NudC domain-containing protein 2 (NUDCD2), Homo sapiens (entries 1 to 239 of 718)

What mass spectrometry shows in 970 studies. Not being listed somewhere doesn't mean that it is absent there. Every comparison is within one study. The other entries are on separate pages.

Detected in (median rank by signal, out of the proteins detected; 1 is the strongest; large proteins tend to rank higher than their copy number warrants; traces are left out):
* vertebra bone marrow — no. 240 of 5400 (1 study)
* skull bone marrow — no. 300 of 4300 (1 study)
* OV81.2 cells — no. 650 of 7200 (1 study)
* motor cortex — no. 480 of 3000 (1 study)
* lymphoma cell lines — no. 890 of 9100 (1 study)
* pelvis bone marrow — no. 720 of 5500 (1 study)
* mobilized peripheral blood CD34+ cells — no. 900 of 8300 (1 study)
* 2-cell embryo — no. 780 of 6100 (1 study)
* telencephalic organoids — no. 770 of 5900 (1 study)
* epidermis — no. 520 of 2600 (1 study)
* LX-2 cells — no. 910 of 7300 (2 studies, 870 to 950)
* germinal vesicle oocytes — no. 860 of 6000 (1 study)
* Merkel cell carcinoma xenograft tumor (Homo sapiens with Mus musculus) — no. 1200 of 11000 (1 study)
* H460 cells — no. 990 of 6500 (1 study)
* blastocyst — no. 940 of 5800 (1 study)
* leukemic stem/progenitor cells — no. 1100 of 7800 (1 study)
* HCC1937 cells — no. 890 of 4100 (1 study)
* neural progenitor cells — no. 1100 of 6500 (4 studies, 930 to 1300)
* PSN1 cells — no. 1300 of 8900 (1 study)
* KMS-34 cells — no. 1000 of 4700 (1 study)
* red blood cells — no. 430 of 840 (3 studies, 350 to 460)
* blood — no. 870 of 3400 (1 study)
* pluripotent stem cells — no. 1100 of 5600 (1 study)
* LPS141 cells — no. 1200 of 6600 (1 study)
* MEG-01 cells — no. 1300 of 7300 (2 studies, 1100 to 1500)
* BEAS-2B cells — no. 1100 of 5100 (2 studies, 1100 to 1200)
* H1299 cells — no. 1300 of 7300 (3 studies, 1200 to 2400)
* iPSC-derived dopaminergic neurons — no. 1500 of 8800 (1 study)
* HMEC-1 cells — no. 930 of 3300 (1 study)
* LS180 cells — no. 1700 of 11000 (1 study)
* EA.hy926 cells — no. 1500 of 7900 (2 studies, 990 to 2000)
* prostate cancer cells — no. 1700 of 9600 (1 study)
* QBI-293 cells — no. 1400 of 7000 (1 study)
* Flp-In T-REx 293 cells — no. 1500 of 8300 (1 study)
* SK-MEL-2 cells — no. 1400 of 6600 (1 study)
* HEL cells — no. 1300 of 5500 (1 study)
* Jurkat cells — no. 1300 of 5900 (18 studies, middle half 860 to 1700)
* A2780 cells — no. 1400 of 6100 (4 studies, 790 to 1500)
* HMy2.C1R cells — no. 1500 of 7700 (1 study)
* astrocytes — no. 1000 of 3200 (2 studies, 970 to 1000)
* BLM cells — no. 1600 of 7700 (1 study)
* double-positive cells — no. 1400 of 5800 (1 study)
* SW1463 cells — no. 1700 of 8600 (1 study)
* HEK293 Flp-In cells — no. 1700 of 8400 (1 study)
* Panc-1 cells — no. 1400 of 5900 (7 studies, 840 to 2400)
* OVCAR-8 cells — no. 1400 of 6000 (3 studies, 1100 to 2400)
* breast tumor — no. 1300 of 4600 (3 studies, 1200 to 2700)
* K562 cells — no. 1500 of 5900 (24 studies, middle half 1100 to 2100)
* JSQ-3 cells — no. 1100 of 3300 (1 study)
* DU145 cells — no. 1500 of 6200 (2 studies, 1200 to 1800)
* H9 embryonic stem cells — no. 1300 of 4600 (1 study)
* B-ALL cells — no. 820 of 1800 (1 study)
* CD4+ T cells — no. 1700 of 7700 (3 studies, 900 to 4000)
* tear fluid — no. 1100 of 3000 (3 studies, 500 to 1700)
* reticulocytes — no. 670 of 1200 (1 study)
* iPSC-derived neural stem cells — no. 760 of 1500 (1 study)
* hTERT RPE-1 cells — no. 1700 of 7100 (3 studies, 1600 to 3800)
* retinal pigment epithelium — no. 1700 of 7100 (1 study)
* LNCaP cells — no. 1600 of 6100 (6 studies, 890 to 3500)
* differentiated neurons — no. 1200 of 3200 (1 study)
* HEK293T cells (Homo sapiens with Human immunodeficiency virus 1) — no. 610 of 890 (1 study)
* neuroepithelial stem cells — no. 1200 of 3200 (1 study)
* HL-60 cells — no. 1500 of 5400 (3 studies, 560 to 2200)
* MIA PaCa-2 cells — no. 1500 of 5100 (13 studies, middle half 1100 to 2700)
* colon cancer cells — no. 1600 of 6100 (1 study)
* H441 cells — no. 1800 of 7700 (2 studies, 1700 to 2000)
* NCI-H2030 cells — no. 1600 of 5600 (2 studies, 1100 to 2000)
* U251 cells — no. 1500 of 5400 (3 studies, 870 to 1900)
* metastatic tumor — no. 950 of 2100 (1 study)
* RCC4 cells — no. 1700 of 6300 (1 study)
* SK-N-BE(2) cells — no. 1700 of 6600 (2 studies, 560 to 2800)
* HD-MB03 cells — no. 1400 of 4300 (2 studies, 1300 to 1500)
* neurons — no. 1600 of 5800 (1 study)
* BeWo b30 cells — no. 1300 of 4000 (1 study)
* BT40 cells — no. 1400 of 4600 (1 study)
* medulloblastoma tumor — no. 1900 of 8300 (1 study)
* patient-derived glioblastoma cells — no. 1400 of 4100 (1 study)
* MD55A3 cells — no. 1900 of 7700 (1 study)
* iPSC-derived midbrain dopaminergic neurons — no. 1800 of 6800 (2 studies, 880 to 2600)
* PC-3 cells — no. 1800 of 6900 (7 studies, 1200 to 3000)
* frontal lobe — no. 1200 of 2900 (1 study)
* KM12SM cells — no. 1800 of 6700 (1 study)
* LS174T cells — no. 1500 of 4700 (2 studies, 1300 to 1600)
* DAOY cells — no. 1700 of 5900 (2 studies, 1400 to 1900)
* EGI-1 cells — no. 1700 of 5800 (1 study)
* EBC-1 cells — no. 1500 of 5000 (2 studies, 1100 to 1900)
* NT2 cells — no. 1700 of 6100 (2 studies, 1500 to 1900)
* AML cells — no. 1700 of 6000 (3 studies, 1600 to 2400)
* skin-derived mast cells — no. 1400 of 4100 (1 study)
* iPSC-derived neural stem cells (Homo sapiens with Dengue virus) — no. 840 of 1500 (1 study)
* HEK293 cells — no. 1700 of 6000 (44 studies, middle half 1300 to 2400)
* NCM460 cells — no. 810 of 1300 (1 study)
* testis — no. 1700 of 5700 (1 study)
* HEK293A cells — no. 1500 of 4400 (1 study)
* Flp-In 293 cells — no. 1900 of 7700 (1 study)
* glioblastoma cells — no. 1800 of 6800 (4 studies, 1400 to 3200)
* stem cell-derived cerebral organoids — no. 1700 of 5600 (1 study)
* kidney tubules — no. 1600 of 5000 (1 study)
* hESC-derived organoids — no. 1900 of 7200 (1 study)
* iPSC-derived neural stem cells (Homo sapiens with Zika virus) — no. 870 of 1500 (1 study)
* choroid plexus organoids — no. 1800 of 6300 (1 study)
* A375R cells — no. 1700 of 5600 (1 study)
* PANC-1 and stellate cell co-culture — no. 1100 of 2200 (1 study)
* T47D cells — no. 1400 of 3800 (5 studies, 610 to 2600)
* IMR-90 cells — no. 2000 of 7500 (1 study)
* MFM223 and MDA-MB-231 cells — no. 1900 of 6900 (1 study)
* BT-474 cells — no. 2100 of 8000 (2 studies, 1500 to 2600)
* PEO1 cells — no. 1800 of 6300 (1 study)
* gingival fibroblasts (Homo sapiens with Human alphaherpesvirus 1) — no. 1700 of 5200 (1 study)
* OVSAHO cells — no. 1600 of 5000 (1 study)
* MDA-MB-415 cells — no. 1500 of 4000 (1 study)
* melanoma tumor — no. 1200 of 2700 (1 study)
* BT-20 cells — no. 1500 of 4000 (1 study)
* microglia — no. 2000 of 7200 (1 study)
* A549-ACE2 cells (Homo sapiens with Severe acute respiratory syndrome-related coronavirus) — no. 1800 of 5700 (1 study)
* SQ20B cells — no. 1300 of 3200 (1 study)
* SUM159PT cells — no. 1800 of 6000 (4 studies, 1300 to 2800)
* HEK293T cells — no. 1800 of 5600 (35 studies, middle half 1500 to 2700)
* skeletal muscle myotubes — no. 1400 of 3400 (2 studies, 710 to 2000)
* jejunal enteroids — no. 1900 of 6700 (1 study)
* SW1990 cells — no. 2000 of 7000 (1 study)
* CA1 region of hippocampus — no. 1700 of 5300 (1 study)
* A431 cells — no. 1600 of 4400 (3 studies, 790 to 2000)
* MDA-MB-468 cells — no. 1700 of 5400 (4 studies, 1500 to 3000)
* articular chondrocytes — no. 2000 of 7200 (1 study)
* HGEK-16 gingival keratinocytes (Homo sapiens with Aggregatibacter actinomycetemcomitans) — no. 1400 of 3300 (1 study)
* brainstem organoids — no. 1300 of 3000 (1 study)
* cultured breast cell line — no. 2000 of 6900 (1 study)
* C1R cells — no. 1100 of 2200 (1 study)
* medulloblastoma — no. 2100 of 7700 (2 studies, 1900 to 2300)
* LGG275 astrocytoma cells — no. 1800 of 5300 (1 study)
* trophectoderm-like cells — no. 2300 of 8600 (1 study)
* NCI-H23 cells — no. 1800 of 5400 (2 studies, 910 to 2700)
* HGEK-16 gingival keratinocytes (Homo sapiens with Aggregatibacter aphrophilus with Aggregatibacter actinomycetemcomitans) — no. 1400 of 3300 (1 study)
* RPMI-8226 cells — no. 1900 of 6200 (2 studies, 1900 to 2000)
* RPTEC/TERT1 cells — no. 1600 of 4000 (1 study)
* A1847 cells — no. 1600 of 4400 (1 study)
* OVCAR-3 cells — no. 2300 of 8700 (2 studies, 1900 to 2700)
* MV4-11 cells — no. 2000 of 6300 (6 studies, 650 to 2600)
* ChiPS4 cells — no. 1500 of 3900 (1 study)
* CaOV3 cells — no. 1800 of 5000 (1 study)
* skin organoid epidermis — no. 2100 of 7100 (1 study)
* HGEK-16 gingival keratinocytes (Homo sapiens with Aggregatibacter aphrophilus) — no. 1400 of 3300 (1 study)
* T24 cells — no. 1900 of 5700 (3 studies, 790 to 3800)
* SUP-T1 cells — no. 1300 of 2700 (2 studies, 1100 to 1500)
* H292 cells — no. 1000 of 1700 (1 study)
* kidney organoids — no. 1500 of 3500 (1 study)
* HGEK-16 gingival keratinocytes — no. 1400 of 3100 (1 study)
* PLB-985 cells — no. 2000 of 5900 (1 study)
* 143B cells — no. 1700 of 4500 (1 study)
* CD34+ hematopoietic stem/progenitor cells — no. 2100 of 7000 (1 study)
* iPSC-derived cardiomyocytes — no. 2000 of 6200 (5 studies, 1100 to 2600)
* iPS cells — no. 2200 of 7100 (2 studies, 1600 to 2700)
* SW480 cells — no. 2100 of 6700 (8 studies, middle half 1700 to 2500)
* nasal epithelium ALI culture — no. 1700 of 4300 (1 study)
* iPSC-derived astrocytes — no. 2100 of 6900 (2 studies, 1700 to 2600)
* SK-MEL-147 cells — no. 2300 of 8000 (1 study)
* A549-hACE2 cells — no. 2100 of 6700 (1 study)
* anterior lens capsule — no. 1900 of 5500 (1 study)
* KARPAS-45 cells — no. 1500 of 3400 (1 study)
* SaOS-2 cells — no. 1900 of 5400 (2 studies, 1600 to 2200)
* 22Rv1 cells — no. 1900 of 5200 (7 studies, 880 to 3300)
* HT-29 cells — no. 2200 of 7500 (5 studies, 1900 to 2800)
* nasal epithelium ALI culture (Homo sapiens with Severe acute respiratory syndrome coronavirus 2) — no. 1700 of 4300 (1 study)
* memory T cells — no. 1900 of 5500 (1 study)
* induced pluripotent stem cells — no. 2200 of 7000 (18 studies, middle half 1600 to 2800)
* alveolar type 2 epithelial cells — no. 1300 of 2600 (1 study)
* SUIT-2 cells — no. 1200 of 2100 (1 study)
* Ramos cells — no. 1700 of 4500 (5 studies, 460 to 2600)
* A549 cells (Homo sapiens with Severe acute respiratory syndrome coronavirus 2) — no. 1800 of 4500 (3 studies, 1500 to 2200)
* Caco-2 cells — no. 1800 of 4900 (6 studies, 1500 to 2500)
* cerebral organoids — no. 2000 of 6100 (7 studies, 1200 to 3000)
* adrenal gland — no. 2100 of 6300 (3 studies, 1900 to 4100)
* melanoma — no. 2300 of 7300 (3 studies, 1300 to 3700)
* VL-17A cells — no. 2100 of 6100 (1 study)
* neuroblastoma cells — no. 1300 of 2300 (2 studies, 410 to 2100)
* dental pulp stem cells — no. 1700 of 4400 (1 study)
* MDA-MB-231 cells — no. 1800 of 4500 (29 studies, middle half 1600 to 2600)
* neutrophils — no. 1600 of 3800 (2 studies, 1600 to 1700)
* NCI-H1975 cells — no. 2000 of 5500 (2 studies, 1900 to 2100)
* umbilical vein endothelial cells — no. 2000 of 5600 (4 studies, 1100 to 2400)
* OECM-1 cells — no. 2200 of 6700 (1 study)
* Huh7 xenograft tumor (Homo sapiens with Mus musculus) — no. 1800 of 4400 (1 study)
* NCI-H1650 cells — no. 1500 of 3300 (1 study)
* A549-hACE2 cells (Homo sapiens with Severe acute respiratory syndrome coronavirus 2) — no. 2200 of 6700 (1 study)
* Caki-2 cells — no. 1500 of 3300 (1 study)
* luminal progenitor cells — no. 2000 of 5800 (1 study)
* substantia nigra — no. 1900 of 5000 (2 studies, 1600 to 2200)
* cardiac organoids — no. 1900 of 5200 (2 studies, 1700 to 2200)
* CD3+ T cells — no. 1500 of 3100 (1 study)
* MCF-7 cells — no. 1800 of 4700 (27 studies, middle half 1400 to 2400)
* pancreatic cancer cells — no. 2300 of 7000 (2 studies, 1000 to 3500)
* OV231 cells — no. 2300 of 7200 (1 study)
* MelJuSo cells — no. 2200 of 6700 (1 study)
* A549 cells (Homo sapiens with Influenza A virus) — no. 2000 of 5600 (3 studies, 1800 to 2400)
* SH-SY5Y cells — no. 2400 of 7500 (10 studies, middle half 1900 to 3900)
* monocytes — no. 1600 of 3400 (2 studies)
* sperm — no. 1900 of 5000 (5 studies, 1400 to 3200)
* IGROV1 cells — no. 2000 of 5200 (1 study)
* tonsil — no. 1900 of 5000 (1 study)
* U2OS cells — no. 2200 of 6400 (15 studies, middle half 1600 to 3200)
* BE(2)-C cells — no. 2400 of 7400 (1 study)
* exocrine pancreas — no. 2100 of 5800 (2 studies, 1900 to 2300)
* granulosa cells — no. 2100 of 5700 (1 study)
* AsPC-1 cells — no. 1700 of 4000 (3 studies, 1700 to 3600)
* pelvis — no. 2000 of 5400 (1 study)
* skin tumor — no. 2200 of 6500 (1 study)
* cholangiocytes — no. 2400 of 7500 (1 study)
* HAP1 cells — no. 2300 of 7000 (12 studies, middle half 1600 to 3300)
* SW620 cells — no. 2300 of 6700 (4 studies, 1700 to 2900)
* iPSC-derived midbrain progenitor cells — no. 2300 of 6700 (1 study)
* NCI-H292 cells — no. 2100 of 6000 (1 study)
* cartilage chondrocytes — no. 1500 of 3100 (1 study)
* high-grade glioma — no. 1900 of 4600 (1 study)
* DLD-1 cells — no. 1800 of 4200 (8 studies, middle half 1600 to 1900)
* T cells — no. 1600 of 3300 (6 studies, 770 to 2600)
* peripheral blood mononuclear cells — no. 2100 of 5900 (5 studies, 420 to 3100)
* neural stem cell spheroids — no. 1400 of 2600 (1 study)
* activated CD4+ T cells — no. 1600 of 3400 (1 study)
* JeKo-1 cells — no. 2100 of 5500 (1 study)
* Burkitt lymphoma tumor — no. 1900 of 4900 (1 study)
* Ewing sarcoma xenograft tumors (Homo sapiens with Mus musculus) — no. 2100 of 5600 (1 study)
* A549-ACE2 cells (Homo sapiens with Severe acute respiratory syndrome coronavirus 2) — no. 2100 of 5700 (3 studies, 1900 to 3300)
* bone marrow stromal stem cells — no. 1700 of 3700 (1 study)
* colorectal adenoma — no. 2000 of 5200 (2 studies, 1800 to 2300)
* A431/CCKBR cells — no. 1700 of 3500 (1 study)
* endometrium — no. 1800 of 4000 (1 study)
* brain microvascular endothelial cells — no. 2000 of 4900 (5 studies, 1200 to 2700)
* H4 neuroglioma cells — no. 1700 of 3500 (1 study)
* KM12C cells — no. 2300 of 6800 (1 study)
* HepG2 cells — no. 2200 of 6300 (18 studies, middle half 1600 to 2700)
* ovarian tumor — no. 2400 of 7300 (3 studies, 1700 to 3400)
* ES-2 cells — no. 2000 of 4800 (1 study)
* colon organoids — no. 2500 of 7500 (1 study)
* A375 cells — no. 2200 of 6000 (12 studies, middle half 1500 to 3100)
* LUHMES cells — no. 2000 of 4700 (2 studies, 1300 to 2600)
* esophagus — no. 1800 of 4100 (2 studies, 1400 to 2300)
* 293T cells (Homo sapiens with Severe acute respiratory syndrome coronavirus 2) — no. 2500 of 7600 (1 study)
* UT-7 cells — no. 2200 of 5900 (1 study)